HexCer 18:1;O2/24:0

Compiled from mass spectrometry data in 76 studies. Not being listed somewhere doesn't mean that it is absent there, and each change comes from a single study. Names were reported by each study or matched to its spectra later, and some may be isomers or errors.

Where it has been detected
  liver (Mus musculus); 12 studies
  blood plasma (Homo sapiens); 9 studies
  blood plasma (Mus musculus); 6 studies
  brain (Mus musculus); 3 studies
  HEK293 cells (Homo sapiens); 2 studies
  Th17 cells (Homo sapiens); 2 studies
  left ventricle (Homo sapiens); 2 studies
  iPSC-derived microglia (Homo sapiens); 2 studies
  ear skin (Mus musculus); 2 studies
  heart (Mus musculus); 2 studies
  basal ganglia (Mus musculus); 2 studies
  cerebellum (Mus musculus); 2 studies
  hippocampus (Mus musculus); 2 studies
  hypothalamus (Mus musculus); 2 studies
  medulla (Mus musculus); 2 studies
  midbrain (Mus musculus); 2 studies
  pons (Mus musculus); 2 studies
  thalamus (Mus musculus); 2 studies
  blood serum (Mus musculus); 2 studies
  lung (Mus musculus); 2 studies
  cerebrum (Mus musculus); 2 studies
  blood plasma (Rattus norvegicus); 2 studies
  blood serum (Bos taurus); 1 study
  Abram cells (Canis lupus familiaris); 1 study
  Angus cells (Canis lupus familiaris); 1 study
  Bliley cells (Canis lupus familiaris); 1 study
  C2 cells (Canis lupus familiaris); 1 study
  CML10C2 cells (Canis lupus familiaris); 1 study
  CMT12 cells (Canis lupus familiaris); 1 study
  CMT27 cells (Canis lupus familiaris); 1 study
  CTAC cells (Canis lupus familiaris); 1 study
  D17 cells (Canis lupus familiaris); 1 study
  DH82 cells (Canis lupus familiaris); 1 study
  Den-HSA cells (Canis lupus familiaris); 1 study
  Gracie cells (Canis lupus familiaris); 1 study
  HMPOS cells (Canis lupus familiaris); 1 study
  Jones cells (Canis lupus familiaris); 1 study
  Moresco cells (Canis lupus familiaris); 1 study
  OS24 cells (Canis lupus familiaris); 1 study
  OSA8 cells (Canis lupus familiaris); 1 study
  PARKS cells (Canis lupus familiaris); 1 study
  SB cells (Canis lupus familiaris); 1 study
  STSA-1 cells (Canis lupus familiaris); 1 study
  Tyler1 cells (Canis lupus familiaris); 1 study
  Tyler2 cells (Canis lupus familiaris); 1 study
  skeletal muscle (Danio rerio); 1 study
  liver (Homo sapiens); 1 study
  urine (Homo sapiens); 1 study
  dermal fibroblasts (Homo sapiens); 1 study
  breast milk (Homo sapiens); 1 study
  cerebrospinal fluid (Homo sapiens); 1 study
  melanoma xenograft tumor (Homo sapiens with Mus musculus); 1 study
  bone (Homo sapiens); 1 study
  brain organoids (Homo sapiens); 1 study
  superior frontal white matter (Homo sapiens); 1 study
  superior parietal white matter (Homo sapiens); 1 study
  A375 cells (Homo sapiens); 1 study
  hippocampus (Homo sapiens); 1 study
  HCT116 spheroids (Homo sapiens); 1 study
  HT-29 spheroids (Homo sapiens); 1 study
  U2OS cells (Homo sapiens); 1 study
  feces (Homo sapiens); 1 study
  MIA PaCa-2 cells (Homo sapiens); 1 study
  blood (Homo sapiens); 1 study
  temporal cortex (Brodmann area 38) (Homo sapiens); 1 study
  RCC4 cells (Homo sapiens); 1 study
  HT-1080 cells (Homo sapiens); 1 study
  adipocyte spheroids (Homo sapiens); 1 study
  microglia (Homo sapiens); 1 study
  brain (Mesocricetus auratus); 1 study
  C2C12 cells (Mus musculus); 1 study
  adrenal gland (Mus musculus); 1 study
  brown adipose tissue (Mus musculus); 1 study
  eye (Mus musculus); 1 study
  kidney (Mus musculus); 1 study
  skeletal muscle (Mus musculus); 1 study
  small intestine (Mus musculus); 1 study
  testis (Mus musculus); 1 study
  white adipose tissue (Mus musculus); 1 study
  RAW264.7 cells (Mus musculus); 1 study
  cerebral cortex (Mus musculus); 1 study
  olfactory bulb (Mus musculus); 1 study
  blood serum (Mus musculus with Toxoplasma gondii); 1 study
  lung (Mus musculus with Mycobacterium tuberculosis); 1 study
  inguinal adipose tissue (Mus musculus); 1 study
  retina (Mus musculus); 1 study
  choroid/RPE (Mus musculus); 1 study
  heart ventricle (Mus musculus); 1 study
  liver tumor (Mus musculus); 1 study
  CD8+ T cells (Mus musculus); 1 study
  mPDAC1 cells (Mus musculus); 1 study
  pancreatic tumor cancer cells (Mus musculus); 1 study
  pancreatic cancer cells (Mus musculus); 1 study
  microglia (Mus musculus); 1 study
  spinal cord (Mus musculus); 1 study
  bone marrow-derived macrophages (Mus musculus); 1 study
  cortex (Mus musculus); 1 study
  gastrocnemius muscle (Rattus norvegicus); 1 study
  kidney (Rattus norvegicus); 1 study
  lung (Rattus norvegicus); 1 study
  liver (Rattus norvegicus); 1 study

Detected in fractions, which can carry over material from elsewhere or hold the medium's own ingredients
  RAW264.7 cells, dense microsomes (Mus musculus); 1 study
  RAW264.7 cells, mitochondria (Mus musculus); 1 study
  RAW264.7 cells, nucleus (Mus musculus); 1 study
  RAW264.7 cells, plasma membrane (Mus musculus); 1 study
  heart, mitochondria (Mus musculus); 1 study
  skeletal muscle, mitochondria (Mus musculus); 1 study
  kidney cortex, mitochondria (Rattus norvegicus); 1 study

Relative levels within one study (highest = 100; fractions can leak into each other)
  Mus musculus: pons 100, medulla 93, cerebellum 70, thalamus 63, down to olfactory bulb 18

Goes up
  dnPI3K transgene (homozygous) vs non-transgenic, males — atria of approximately 20-week-old male FVB/N mice — 1.5-fold (n=7)
  GOLPH3 silencing vs untreated — human dermal fibroblasts — 1.7-fold (n=3)
  Spade vs wild type at 10 weeks — ear skin of mice at 10 weeks of age — 1.6-fold (n=3)
  infarct region 3 h after ischemia/reperfusion vs sham control — left ventricle heart tissue of mice — 1.7-fold (n=6)
  infarct region 24 h after ischemia/reperfusion vs sham control — left ventricle heart tissue of mice — 4-fold (n=6)
  infarct region 3 days after ischemia/reperfusion vs sham control — left ventricle heart tissue of mice — 11-fold (n=6)
  infarct region 7 days after ischemia/reperfusion vs sham control — left ventricle heart tissue of mice — 5.5-fold (n=6); this study has 2 more such comparisons
  alkylglycerol diet vs standard chow, in non-transgenic mice — ventricles of 26-week-old female mice — 2.5-fold (n=11)
  alkylglycerol diet vs standard chow, in non-transgenic mice — ventricles of 26-week-old male mice — 2.4-fold (n=7)
  chronic 10% CCl4 vs olive oil control — liver of adult male mice — 3.1-fold (n=6)
  acute 5% CCl4 vs olive oil control — liver of adult male mice — 2.2-fold (n=6)
  lipid-depleted vs lipid-replete serum, in RPMI — KrasG12D; Trp53-null mouse pancreatic ductal adenocarcinoma cells (mPDAC1) cultured in RPMI-1640 — 2.2-fold (n=3)
  lipid-depleted vs lipid-replete serum, in TIFM — KrasG12D; Trp53-null mouse pancreatic ductal adenocarcinoma cells (mPDAC1) cultured in TIFM — 2.3-fold (n=3)
  dnPI3K transgene (homozygous) vs non-transgenic, females — ventricles of approximately 20-week-old female FVB/N mice — 1.7-fold (n=11)
  dnPI3K transgene (homozygous) vs non-transgenic, males — ventricles of approximately 20-week-old male FVB/N mice — 2.1-fold (n=7)

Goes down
  vemurafenib-resistant vs parental — human A375 melanoma cells — 2.1-fold (n=4)
  ranolazine vs no ranolazine, in vemurafenib-resistant cells — human A375 melanoma cells — 4-fold (n=4)
  alkylglycerol diet vs standard chow, in dilated cardiomyopathy — blood plasma of 26-week-old male mice — 1.6-fold (n=8)
  streptozotocin-induced diabetes (16 weeks) vs non-diabetic vehicle — blood plasma of adult male FVB/NJ mice — 1.7-fold (n=6)
  LPS plus IFNγ vs untreated — bone marrow-derived macrophages from mice — 2.1-fold (n=4)
  3 months after delivery vs at delivery — breast milk of lactating women — 5.3-fold (n=44)
  phosphoethanolamine (3 days) vs control medium — activated OT-I CD8+ T cells from mice expanded in culture — 1.8-fold (n=5)
  colorectal cancer vs healthy controls — human feces — 2.1-fold (n=30)
  PFOA vs vehicle — liver of female humanized PPARa mice — 2.5-fold (n=6)
  PFOA vs vehicle — liver of male humanized PPARa mice — 1.7-fold (n=5)
  caPI3K transgene (homozygous) vs non-transgenic, females — ventricles of approximately 20-week-old female FVB/N mice — 1.7-fold (n=12)

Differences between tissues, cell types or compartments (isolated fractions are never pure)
  infarct vs remote region 3 days after ischemia/reperfusion — left ventricle heart tissue of mice — 3.7-fold higher (n=6)